PS O-18:0_18:1

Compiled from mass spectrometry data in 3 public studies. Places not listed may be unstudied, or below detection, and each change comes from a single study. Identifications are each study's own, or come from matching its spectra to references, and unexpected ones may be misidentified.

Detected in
- MIA PaCa-2 cells (Homo sapiens)  2 studies
- PANC-1 cells (Homo sapiens)  1 study
- bone marrow-derived macrophages (Mus musculus)  1 study